## Gallus gallus ANXA2 – Annexin A2

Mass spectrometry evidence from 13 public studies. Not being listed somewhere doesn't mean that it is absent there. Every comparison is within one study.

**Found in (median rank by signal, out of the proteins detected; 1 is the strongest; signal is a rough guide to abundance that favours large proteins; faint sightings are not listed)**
- embryonic fibroblasts [no. 15 of 2300 (1 study)]
- DF-1 cells [no. 17 of 2800 (1 study)]
- DF-1 cells (Gallus gallus with Infectious bursal disease virus) [no. 18 of 2900 (1 study)]
- skeletal muscle [no. 130 of 1000 (1 study)]
- breast muscle [no. 120 of 840 (2 studies, 69 to 170)]
- chondrogenic micromass culture [no. 420 of 5900 (1 study)]
- bursa of Fabricius (Gallus gallus with Reticuloendotheliosis virus) [no. 440 of 5600 (1 study)]
- brain [no. 540 of 6300 (1 study)]
- liver [no. 1100 of 5300 (1 study)]
- DT40 cells [no. 1700 of 6100 (1 study)]
- midbrain [no. 3100 of 5800 (1 study)]

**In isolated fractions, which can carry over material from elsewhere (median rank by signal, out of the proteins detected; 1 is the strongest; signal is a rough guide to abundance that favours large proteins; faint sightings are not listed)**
- pectoralis major muscle, sarcoplasmic reticulum [no. 22 of 1700 (1 study)]

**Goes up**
- chondrogenic micromass cultures from chicken embryonic limb bud chondroprogenitor cells; day 15 vs day 1 of chondrogenic culture: 14x (n=3)
- chondrogenic micromass cultures from chicken embryonic limb bud chondroprogenitor cells; day 6 vs day 1 of chondrogenic culture: 3.1x (n=3)

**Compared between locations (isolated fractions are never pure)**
- Gallus gallus embryo cells; migrasomes (collagen) vs cell body: 1.9x higher (n=3)